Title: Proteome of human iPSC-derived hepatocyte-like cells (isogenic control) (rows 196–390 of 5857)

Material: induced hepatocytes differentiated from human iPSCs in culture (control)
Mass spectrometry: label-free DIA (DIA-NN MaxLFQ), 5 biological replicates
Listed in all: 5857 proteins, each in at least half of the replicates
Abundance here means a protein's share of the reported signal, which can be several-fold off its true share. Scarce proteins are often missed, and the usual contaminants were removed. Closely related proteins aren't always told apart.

rank	gene_name	accession	amount (ppm)
196	RPL13	P26373	920
197	RPS21	P63220	920
198	EIF4A1	P60842	920
199	NCL	P19338	920
200	RPL5	P46777	910
201	TPI1	P60174	910
202	RPL6	Q02878	900
203	RPL22	P35268	900
204	SRSF3	P84103	900
205	RPL31	P62899	890
206	RPS17	P08708	890
207	TBCA	O75347	890
208	RPL4	P36578	890
209	VDAC1	P21796	890
210	TUBB3	Q13509	880
211	H2AC4/H2AC25	P04908	880
212	EPHX1	P07099	870
213	TXNDC5	Q8NBS9	860
214	GLDC	P23378	860
215	ATP5PF	P18859	860
216	MYOF	Q9NZM1	860
217	TKT	P29401	860
218	EEF1G	P26641	850
219	HSD3B1	P14060	840
220	CYB5R3	P00387	840
221	UQCRC2	P22695	830
222	S100A13	Q99584	830
223	PRDX5	P30044	830
224	RPL15	P61313	830
225	RRBP1	Q9P2E9	830
226	ARL6IP1	Q15041	820
227	RAB10	P61026	820
228	DDOST	P39656	820
229	PC	P11498	820
230	MARCKS	P29966	820
231	DPYSL3	Q14195	820
232	HYOU1	Q9Y4L1	820
233	CNPY2	Q9Y2B0	810
234	RPL36A	P83881	810
235	EPCAM	P16422	810
236	RPS16	P62249	810
237	SUCLG1	P53597	800
238	PPIA	P62937	800
239	ATP2A2	P16615	800
240	BPHL	Q86WA6	790
241	SSBP1	Q04837	790
242	CFL1	P23528	790
243	SURF4	O15260	790
244	COX5A	P20674	780
245	PDHB	P11177	780
246	RPL30	P62888	780
247	RAC1	P63000	770
248	IGF2BP1	Q9NZI8	770
249	RPS5	P46782	770
250	LRRC59	Q96AG4	770
251	SUCLG2	Q96I99	760
252	DHCR7	Q9UBM7	760
253	FKBP11	Q9NYL4	760
254	SLC25A5	P05141	760
255	ETFA	P13804	760
256	HSP90AA1	P07900	760
257	PRDX2	P32119	750
258	RPS3A	P61247	740
259	LAMP1	P11279	730
260	ATP5ME	P56385	730
261	NUCB1	Q02818	730
262	GPX1	P07203	730
263	NPM1	P06748	730
264	RAB5C	P51148	720
265	RTN4	Q9NQC3	720
266	GATD3	P0DPI2	720
267	U2AF2	P26368	720
268	SHMT2	P34897	720
269	RPL23A	P62750	720
270	CTSZ	Q9UBR2	720
271	RPS6	P62753	720
272	RPS20	P60866	710
273	RPL18	Q07020	710
274	SFPQ	P23246	710
275	HDHD3	Q9BSH5	710
276	RAN	P62826	710
277	RPL10A	P62906	700
278	RPS12	P25398	700
279	HSPA1A/HSPA1B	P0DMV8	700
280	TMED4	Q7Z7H5	700
281	HADHA	P40939	700
282	PTBP1	P26599	700
283	COX6B1	P14854	700
284	GNB2	P62879	700
285	PHB1	P35232	690
286	CLDN6	P56747	690
287	UQCRB	P14927	690
288	MYL3	P08590	690
289	RPS27	P42677	680
290	CYB5B	O43169	680
291	RPS25	P62851	680
292	AK2	P54819	680
293	VAPB	O95292	680
294	SET	Q01105	680
295	RAB7A	P51149	680
296	CCT2	P78371	680
297	GALNT2	Q10471	670
298	RPL36	Q9Y3U8	670
299	ECI2	O75521	670
300	FTL	P02792	670
301	PKM	P14618	660
302	MSN	P26038	660
303	TST	Q16762	660
304	TSPAN13	O95857	660
305	PRCP	P42785	660
306	RPS13	P62277	660
307	RPL29	P47914	660
308	RPS14	P62263	660
309	CDC42	P60953	650
310	ADD1	P35611	650
311	XRCC6	P12956	650
312	CPD	O75976	640
313	IGSF1	Q8N6C5	640
314	NQO1	P15559	630
315	TRIM28	Q13263	630
316	RPL10	P27635	630
317	PROM1	O43490	630
318	RPL28	P46779	630
319	NPC2	P61916	630
320	TMED7	Q9Y3B3	620
321	GLRX5	Q86SX6	620
322	CCT6A	P40227	620
323	TAGLN	Q01995	620
324	ITGB1	P05556	620
325	RPS4X	P62701	620
326	GSR	P00390	620
327	PGK1	P00558	610
328	CLIC1	O00299	610
329	RPS11	P62280	610
330	HSD17B10	Q99714	600
331	SEC61B	P60468	600
332	AIFM1	O95831	600
333	PDIA5	Q14554	600
334	GLUL	P15104	600
335	SNRPD1	P62314	600
336	HMGB1	P09429	600
337	SND1	Q7KZF4	600
338	PTGR1	Q14914	590
339	SPTAN1	Q13813	590
340	ILF3	Q12906	580
341	PTGES3	Q15185	580
342	RPS18	P62269	580
343	LASP1	Q14847	580
344	MTTP	P55157	580
345	RPL12	P30050	580
346	ACADM	P11310	580
347	DLAT	P10515	570
348	DERL1	Q9BUN8	570
349	GSTK1	Q9Y2Q3	570
350	GNB1	P62873	570
351	HNRNPA3	P51991	570
352	YWHAE	P62258	570
353	SEPTIN11	Q9NVA2	570
354	FAM162A	Q96A26	570
355	TUBA4A	P68366	560
356	CRYZ	Q08257	560
357	PMPCA	Q10713	560
358	CCT7	Q99832	560
359	EEF1D	P29692	560
360	GNS	P15586	560
361	DDX17	Q92841	550
362	KHDRBS1	Q07666	550
363	PODXL	O00592	550
364	SCP2	P22307	550
365	DLD	P09622	550
366	SEC23A	Q15436	540
367	LCP1	P13796	540
368	RAB14	P61106	540
369	AFG3L2	Q9Y4W6	540
370	CPVL	Q9H3G5	540
371	SLC25A13	Q9UJS0	540
372	MOGS	Q13724	540
373	ACOT1	Q86TX2	530
374	DECR1	Q16698	530
375	RPL32	P62910	530
376	UQCRQ	O14949	530
377	KHSRP	Q92945	530
378	PLD3	Q8IV08	530
379	PGAM1	P18669	520
380	CLIC4	Q9Y696	520
381	SRP9	P49458	520
382	CAPZA1	P52907	520
383	PDLIM1	O00151	520
384	HNRNPH1	P31943	520
385	RPS26	P62854	520
386	SEC61A1	P61619	520
387	MYL12B/MYL12A	O14950	520
388	SCAMP2	O15127	510
389	DYNLL1	P63167	510
390	GGH	Q92820	510